== Human SGBS adipocytes exposed to 10 µM tetrachlorobisphenol A for 4 days versus DMSO vehicle ==

Differentiated adipocytes of the human SGBS strain were treated for 4 days with tetrachlorobisphenol A (TCBPA), a chlorinated bisphenol A derivative, or with DMSO vehicle. Halogenated bisphenols are environmental contaminants suspected of disrupting lipid and energy metabolism in fat cells.

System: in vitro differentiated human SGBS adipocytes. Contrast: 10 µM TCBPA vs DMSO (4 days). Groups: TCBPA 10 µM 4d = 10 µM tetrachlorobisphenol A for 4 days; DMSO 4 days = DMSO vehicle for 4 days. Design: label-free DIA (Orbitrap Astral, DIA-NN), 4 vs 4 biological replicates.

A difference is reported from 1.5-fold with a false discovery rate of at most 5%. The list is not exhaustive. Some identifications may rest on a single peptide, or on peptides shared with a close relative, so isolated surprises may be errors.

Of 8280 proteins tested, 127 were higher and 167 lower in “TCBPA 10 µM 4d” than in “DMSO 4 days”.

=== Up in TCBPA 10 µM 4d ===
- CYP1B1 [Q16678]: 5.8×, 4/4 agree
- EFEMP1 [Q12805]: 4.3×, 4/4 agree
- ABHD4 [Q8TB40]: 4.3×, 4/4 agree
- C15orf61 [A6NNL5]: 4.2×, 4/4 agree
- NDUFA4L2 [Q9NRX3]: 3.8×, 4/4 agree
- CLIC6 [Q96NY7]: 3.7×, 2/2 agree
- HERPUD1 [Q15011]: 3.6×, 4/4 agree
- FGF1 [P05230]: 3.5×, 4/4 agree
- VPS37D [Q86XT2]: 3.2×, 3/3 agree
- PCK1 [P35558]: 3×, 4/4 agree
- GYS1 [P13807]: 3×, 4/4 agree
- NXPH4 [O95158]: 2.8×, 4/4 agree
- GYG2 [O15488]: 2.7×, 4/4 agree
- ARHGEF2 [Q92974]: 2.6×, 4/4 agree
- IGFBP4 [P22692]: 2.6×, 4/4 agree
- ANGPTL4 [Q9BY76]: 2.6×, 4/4 agree
- UNC5B [Q8IZJ1]: 2.6×, 4/4 agree
- MFSD14B [Q5SR56]: 2.5×, 4/4 agree
- TMEM35B [Q8NCS4]: 2.5×, 4/4 agree
- ERN1 [O75460]: 2.4×, 4/4 agree
- PDK4 [Q16654]: 2.4×, 4/4 agree
- DCLK2 [Q8N568]: 2.4×, 4/4 agree
- MAP3K3 [Q99759]: 2.4×, 3/3 agree
- UQCC5 [Q8WVI0]: 2.4×, 4/4 agree
- PNPLA2 [Q96AD5]: 2.4×, 4/4 agree
- FICD [Q9BVA6]: 2.3×, 4/4 agree
- FBXO27 [Q8NI29]: 2.3×, 4/4 agree
- TMEM127 [O75204]: 2.3×, 4/4 agree
- DMAC2 [Q9NW81]: 2.3×, 4/4 agree
- SESN2 [P58004]: 2.3×, 4/4 agree
- PPP1R3D [O95685]: 2.3×, 4/4 agree
- LOXL1 [Q08397]: 2.2×, 4/4 agree
- GTPBP2 [Q9BX10]: 2.2×, 4/4 agree
- BAIAP2L1 [Q9UHR4]: 2.2×, 3/3 agree
- SLC27A3 [Q5K4L6]: 2.1×, 4/4 agree
- PLEKHB2 [Q96CS7]: 2.1×, 4/4 agree
- RILPL2 [Q969X0]: 2.1×, 4/4 agree
- TUBE1 [Q9UJT0]: 2.1×, 4/4 agree
- ORMDL1 [Q9P0S3]: 2.1×, 4/4 agree
- ELOF1 [P60002]: 2×, 4/4 agree
- TMEM242 [Q9NWH2]: 2×, 4/4 agree
- TENM4 [Q6N022]: 2×, 4/4 agree
- MBNL2 [Q5VZF2]: 2×, 4/4 agree
- RGS3 [P49796]: 2×, 4/4 agree
- SYNE1 [Q8NF91]: 2×, 4/4 agree
- EBAG9 [O00559]: 2×, 4/4 agree
- TMEM254 [Q8TBM7]: 2×, 4/4 agree
- PTPMT1 [Q8WUK0]: 2×, 4/4 agree
- INSR [P06213]: 2×, 4/4 agree
- GPCPD1 [Q9NPB8]: 2×, 4/4 agree
- THBS1 [P07996]: 2×, 4/4 agree
- SGMS1 [Q86VZ5]: 2×, 4/4 agree
- CCDC85B [Q15834]: 1.9×, 4/4 agree
- HAPLN1 [P10915]: 1.9×, 4/4 agree
- DENND2D [Q9H6A0]: 1.9×, 4/4 agree
- AKAP1 [Q92667]: 1.9×, 4/4 agree
- RAB43 [Q86YS6]: 1.9×, 4/4 agree
- CHST3 [Q7LGC8]: 1.9×, 4/4 agree
- GAS6 [Q14393]: 1.9×, 4/4 agree
- NAMPT [P43490]: 1.9×, 4/4 agree
- BUD31 [P41223]: 1.9×, 4/4 agree
- TRAF3IP2 [O43734]: 1.9×, 4/4 agree
- ATP5MC3 [P48201]: 1.8×, 4/4 agree
- PTPRF [P10586]: 1.8×, 4/4 agree
- ST3GAL1 [Q11201]: 1.8×, 4/4 agree
- TSPAN3 [O60637]: 1.8×, 4/4 agree
- EEIG1 [Q5T9C2]: 1.8×, 4/4 agree
- COMP [P49747]: 1.8×, 4/4 agree
- VCAN [P13611]: 1.8×, 4/4 agree
- TMEM209 [Q96SK2]: 1.8×, 4/4 agree
- SERPINB2 [P05120]: 1.8×, 4/4 agree
- LOX [P28300]: 1.8×, 4/4 agree
- WNT5A [P41221]: 1.8×, 4/4 agree
- PTPN13 [Q12923]: 1.7×, 4/4 agree
- RNF187 [Q5TA31]: 1.7×, 4/4 agree
- CRNKL1 [Q9BZJ0]: 1.7×, 4/4 agree
- LTBP2 [Q14767]: 1.7×, 4/4 agree
- THYN1 [Q9P016]: 1.7×, 4/4 agree
- GLRX2 [Q9NS18]: 1.7×, 4/4 agree
- CYP51A1 [Q16850]: 1.7×, 4/4 agree
- HTD2 [P86397]: 1.7×, 4/4 agree
- C6orf89 [Q6UWU4]: 1.7×, 4/4 agree
- LYRM9 [A8MSI8]: 1.7×, 4/4 agree
- USP11 [P51784]: 1.6×, 4/4 agree
- COX18 [Q8N8Q8]: 1.6×, 4/4 agree
- ADAMTS15 [Q8TE58]: 1.6×, 4/4 agree
- GRB10 [Q13322]: 1.6×, 4/4 agree
- SPATS2L [Q9NUQ6]: 1.6×, 4/4 agree
- OS9 [Q13438]: 1.6×, 4/4 agree
- PSAT1 [Q9Y617]: 1.6×, 4/4 agree
- RAB20 [Q9NX57]: 1.6×, 4/4 agree
- POLR2K [P53803]: 1.6×, 4/4 agree
- PIK3CA [P42336]: 1.6×, 4/4 agree
- ZFPL1 [O95159]: 1.6×, 4/4 agree
- AIFM2 [Q9BRQ8]: 1.6×, 4/4 agree
- BCL2 [P10415]: 1.6×, 4/4 agree
- CEBPA [P49715]: 1.6×, 4/4 agree
- NT5DC3 [Q86UY8]: 1.6×, 4/4 agree
- DPAGT1 [Q9H3H5]: 1.6×, 4/4 agree
- RAB27A [P51159]: 1.6×, 4/4 agree
- CHPF [Q8IZ52]: 1.6×, 4/4 agree
- SLC25A25 [Q6KCM7]: 1.6×, 4/4 agree
- SPRY4 [Q9C004]: 1.6×, 4/4 agree
- CRIP1 [P50238]: 1.6×, 4/4 agree
- RDH10 [Q8IZV5]: 1.6×, 4/4 agree
- DCUN1D4 [Q92564]: 1.6×, 4/4 agree
- TMEM47 [Q9BQJ4]: 1.6×, 4/4 agree
- SH3BP4 [Q9P0V3]: 1.6×, 4/4 agree
- SLFN5 [Q08AF3]: 1.5×, 4/4 agree
- PLTP [P55058]: 1.5×, 4/4 agree
- FAR2 [Q96K12]: 1.5×, 4/4 agree
- ACADVL [P49748]: 1.5×, 4/4 agree
- IGFBP3 [P17936]: 1.5×, 4/4 agree
- ARHGEF6 [Q15052]: 1.5×, 4/4 agree
- OAS1 [P00973]: 1.5×, 4/4 agree
- HCAR3 [P49019]: 1.5×, 4/4 agree
- FHL2 [Q14192]: 1.5×, 4/4 agree
- TWNK [Q96RR1]: 1.5×, 4/4 agree
- IRS2 [Q9Y4H2]: 1.5×, 4/4 agree
- SFXN2 [Q96NB2]: 1.5×, 4/4 agree
- SERINC5 [Q86VE9]: 1.5×, 4/4 agree
- PIP4P1 [Q86T03]: 1.5×, 4/4 agree
- EIF5 [P55010]: 1.5×, 4/4 agree
- AGL [P35573]: 1.5×, 4/4 agree
- TBC1D20 [Q96BZ9]: 1.5×, 4/4 agree

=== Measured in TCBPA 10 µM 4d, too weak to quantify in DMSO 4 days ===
- PLEKHA7 [Q6IQ23]: 4/4 replicates
- HSD17B6 [O14756]: 4/4 replicates

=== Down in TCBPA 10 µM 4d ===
- FADS1 [O60427]: 5.4×, 4/4 agree
- AACS [Q86V21]: 5×, 4/4 agree
- GLUL [P15104]: 4.9×, 4/4 agree
- LPCAT3 [Q6P1A2]: 3.9×, 4/4 agree
- CYRIA [Q9H0Q0]: 3.8×, 4/4 agree
- TMBIM6 [P55061]: 3.6×, 4/4 agree
- MID1IP1 [Q9NPA3]: 3.5×, 4/4 agree
- PANK3 [Q9H999]: 3.4×, 4/4 agree
- THRSP [Q92748]: 3.2×, 4/4 agree
- RELL1 [Q8IUW5]: 3.2×, 4/4 agree
- SDF4 [Q9BRK5]: 3.2×, 4/4 agree
- LPIN1 [Q14693]: 3.1×, 4/4 agree
- C3 [P01024]: 3×, 4/4 agree
- COL3A1 [P02461]: 3×, 4/4 agree
- NIPAL2 [Q9H841]: 2.9×, 4/4 agree
- RHBDD2 [Q6NTF9]: 2.9×, 4/4 agree
- RASSF4 [Q9H2L5]: 2.8×, 4/4 agree
- NID2 [Q14112]: 2.8×, 4/4 agree
- WLS [Q5T9L3]: 2.8×, 4/4 agree
- SLCO4C1 [Q6ZQN7]: 2.6×, 4/4 agree
- FAM219B [Q5XKK7]: 2.6×, 4/4 agree
- KLF13 [Q9Y2Y9]: 2.6×, 4/4 agree
- PANK1 [Q8TE04]: 2.6×, 4/4 agree
- DNAJC1 [Q96KC8]: 2.6×, 4/4 agree
- IRS1 [P35568]: 2.5×, 4/4 agree
- MCM5 [P33992]: 2.5×, 3/3 agree
- TMEM38A [Q9H6F2]: 2.5×, 3/3 agree
- STEAP1 [Q9UHE8]: 2.5×, 3/3 agree
- RAVER2 [Q9HCJ3]: 2.5×, 4/4 agree
- HK2 [P52789]: 2.4×, 4/4 agree
- MAP3K5 [Q99683]: 2.4×, 4/4 agree
- SYNC [Q9H7C4]: 2.4×, 4/4 agree
- POMT1 [Q9Y6A1]: 2.4×, 4/4 agree
- SLC25A38 [Q96DW6]: 2.4×, 4/4 agree
- MTG2 [Q9H4K7]: 2.3×, 4/4 agree
- MCM3 [P25205]: 2.3×, 4/4 agree
- OBSL1 [O75147]: 2.3×, 4/4 agree
- GSTA4 [O15217]: 2.3×, 4/4 agree
- DDHD1 [Q8NEL9]: 2.3×, 4/4 agree
- ABCA1 [O95477]: 2.3×, 4/4 agree
- TMT1B [Q6UX53]: 2.3×, 4/4 agree
- ACSL6 [Q9UKU0]: 2.3×, 4/4 agree
- RRM1 [P23921]: 2.3×, 4/4 agree
- TUBB2B [Q9BVA1]: 2.2×, 4/4 agree
- PHKG1 [Q16816]: 2.2×, 4/4 agree
- POMT2 [Q9UKY4]: 2.2×, 4/4 agree
- XPR1 [Q9UBH6]: 2.2×, 4/4 agree
- TRABD [Q9H4I3]: 2.2×, 4/4 agree
- ADCK2 [Q7Z695]: 2.2×, 4/4 agree
- MCM7 [P33993]: 2.2×, 4/4 agree
- SUMF2 [Q8NBJ7]: 2.2×, 4/4 agree
- FADS2 [O95864]: 2.2×, 4/4 agree
- RFTN1 [Q14699]: 2.2×, 4/4 agree
- YJU2 [Q9BW85]: 2.2×, 4/4 agree
- CA12 [O43570]: 2.1×, 4/4 agree
- MCM2 [P49736]: 2.1×, 4/4 agree
- SIDT2 [Q8NBJ9]: 2.1×, 4/4 agree
- FKBP5 [Q13451]: 2.1×, 4/4 agree
- MAP2K6 [P52564]: 2.1×, 4/4 agree
- PPP1R1B [Q9UD71]: 2.1×, 4/4 agree
- DMAC1 [Q96GE9]: 2.1×, 4/4 agree
- MAP3K6 [O95382]: 2.1×, 4/4 agree
- CAMK1 [Q14012]: 2×, 4/4 agree
- CAMP [P49913]: 2×, 4/4 agree
- C1RL [Q9NZP8]: 2×, 4/4 agree
- PLD3 [Q8IV08]: 2×, 4/4 agree
- NAPEPLD [Q6IQ20]: 2×, 4/4 agree
- TP53INP2 [Q8IXH6]: 2×, 4/4 agree
- TXNDC16 [Q9P2K2]: 2×, 4/4 agree
- HEXIM1 [O94992]: 2×, 4/4 agree
- AOX1 [Q06278]: 2×, 4/4 agree
- GCAT [O75600]: 2×, 4/4 agree
- PIEZO1 [Q92508]: 2×, 4/4 agree
- PEX11G [Q96HA9]: 1.9×, 4/4 agree
- LPIN2 [Q92539]: 1.9×, 4/4 agree
- DHX15 [O43143]: 1.9×, 4/4 agree
- C6orf120 [Q7Z4R8]: 1.9×, 4/4 agree
- MYORG [Q6NSJ0]: 1.9×, 4/4 agree
- MCM6 [Q14566]: 1.9×, 4/4 agree
- TSKU [Q8WUA8]: 1.9×, 4/4 agree
- AMBRA1 [Q9C0C7]: 1.9×, 4/4 agree
- SREBF1 [P36956]: 1.9×, 4/4 agree
- ATG2A [Q2TAZ0]: 1.9×, 4/4 agree
- KIAA1217 [Q5T5P2]: 1.9×, 4/4 agree
- SLC5A3 [P53794]: 1.9×, 4/4 agree
- HSPG2 [P98160]: 1.9×, 4/4 agree
- MCM4 [P33991]: 1.9×, 4/4 agree
- ATG9A [Q7Z3C6]: 1.8×, 4/4 agree
- GMIP [Q9P107]: 1.8×, 4/4 agree
- LIPA [P38571]: 1.8×, 4/4 agree
- GGCX [P38435]: 1.8×, 4/4 agree
- RBBP4 [Q09028]: 1.8×, 4/4 agree
- IFT25 [Q9Y547]: 1.8×, 4/4 agree
- NDRG3 [Q9UGV2]: 1.8×, 4/4 agree
- KAT8 [Q9H7Z6]: 1.8×, 4/4 agree
- SH2B1 [Q9NRF2]: 1.8×, 4/4 agree
- PIGO [Q8TEQ8]: 1.8×, 4/4 agree
- ENDOG [Q14249]: 1.8×, 4/4 agree
- ABCA6 [Q8N139]: 1.8×, 4/4 agree
- TTPAL [Q9BTX7]: 1.8×, 4/4 agree
- KDM5C [P41229]: 1.8×, 4/4 agree
- TNS2 [Q63HR2]: 1.8×, 4/4 agree
- IDI1 [Q13907]: 1.7×, 4/4 agree
- TMEM63A [O94886]: 1.7×, 4/4 agree
- TTYH3 [Q9C0H2]: 1.7×, 4/4 agree
- ANKRD35 [Q8N283]: 1.7×, 4/4 agree
- CD9 [P21926]: 1.7×, 4/4 agree
- CSPG4 [Q6UVK1]: 1.7×, 4/4 agree
- SPTLC1 [O15269]: 1.7×, 4/4 agree
- H1-4 [P10412]: 1.7×, 4/4 agree
- MAOA [P21397]: 1.7×, 4/4 agree
- FADS3 [Q9Y5Q0]: 1.7×, 4/4 agree
- ANKRD13B [Q86YJ7]: 1.7×, 3/3 agree
- PRMT7 [Q9NVM4]: 1.7×, 4/4 agree
- CDK5RAP1 [Q96SZ6]: 1.7×, 4/4 agree
- SLC4A2 [P04920]: 1.7×, 4/4 agree
- BTF3 [P20290]: 1.7×, 4/4 agree
- FRMD8 [Q9BZ67]: 1.6×, 4/4 agree
- SESN3 [P58005]: 1.6×, 4/4 agree
- CTDSPL [O15194]: 1.6×, 4/4 agree
- TRMT10C [Q7L0Y3]: 1.6×, 4/4 agree
- MT-CO3 [P00414]: 1.6×, 4/4 agree
- ENG [P17813]: 1.6×, 4/4 agree
- SLC35C2 [Q9NQQ7]: 1.6×, 4/4 agree
- LPIN3 [Q9BQK8]: 1.6×, 4/4 agree
- ATP13A3 [Q9H7F0]: 1.6×, 4/4 agree
- AGPAT3 [Q9NRZ7]: 1.6×, 4/4 agree
- UBE2R2 [Q712K3]: 1.6×, 4/4 agree
- ADAMTSL4 [Q6UY14]: 1.6×, 4/4 agree
- VSIG10L [Q86VR7]: 1.6×, 4/4 agree
- MPP1 [Q00013]: 1.6×, 4/4 agree
- TTC13 [Q8NBP0]: 1.6×, 4/4 agree
- AGFG2 [O95081]: 1.6×, 4/4 agree
- TCF25 [Q9BQ70]: 1.6×, 4/4 agree
- LARP4 [Q71RC2]: 1.6×, 4/4 agree
- CD82 [P27701]: 1.6×, 4/4 agree
- ITPA [Q9BY32]: 1.6×, 4/4 agree
- ELAC2 [Q9BQ52]: 1.6×, 4/4 agree
- CDS2 [O95674]: 1.6×, 4/4 agree
- ZC3HAV1 [Q7Z2W4]: 1.6×, 4/4 agree
- MINPP1 [Q9UNW1]: 1.6×, 4/4 agree
- GTF2I [P78347]: 1.6×, 4/4 agree
- TIMM17A [Q99595]: 1.6×, 4/4 agree
- LRRC8A [Q8IWT6]: 1.6×, 4/4 agree
- UQCR11 [O14957]: 1.6×, 3/3 agree
- ADCY9 [O60503]: 1.6×, 4/4 agree
- TRARG1 [Q8IXB3]: 1.6×, 4/4 agree
- GPC4 [O75487]: 1.6×, 4/4 agree
- KPNA2 [P52292]: 1.6×, 4/4 agree
- LTV1 [Q96GA3]: 1.5×, 4/4 agree
- PPP4R2 [Q9NY27]: 1.5×, 4/4 agree
- GPC6 [Q9Y625]: 1.5×, 4/4 agree
- GHITM [Q9H3K2]: 1.5×, 4/4 agree
- FYCO1 [Q9BQS8]: 1.5×, 4/4 agree
- COL15A1 [P39059]: 1.5×, 4/4 agree
- CPD [O75976]: 1.5×, 4/4 agree
- ZHX3 [Q9H4I2]: 1.5×, 4/4 agree
- FASTKD1 [Q53R41]: 1.5×, 4/4 agree
- AKAP8 [O43823]: 1.5×, 4/4 agree
- TNS1 [Q9HBL0]: 1.5×, 4/4 agree
- RRP1B [Q14684]: 1.5×, 4/4 agree
- JMJD8 [Q96S16]: 1.5×, 4/4 agree

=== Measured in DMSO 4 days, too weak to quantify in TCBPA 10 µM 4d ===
- KIAA1671 [Q9BY89]: 4/4 replicates
- ABCG1 [P45844]: 4/4 replicates
- HYPK [Q9NX55]: 4/4 replicates
- ASIC1 [P78348]: 4/4 replicates
- ALS2CL [Q60I27]: 4/4 replicates

CYP1B1, a classic xenobiotic-response enzyme, is among the largest increases, and unfolded-protein-response components HERPUD1, ERN1 (IRE1) and FICD also rise. Several lipogenic proteins fall, including FADS1, AACS, LPCAT3, THRSP and MID1IP1, along with LPIN1 and IRS1. A few PPARγ targets such as PCK1, PDK4 and ANGPTL4 are moderately higher.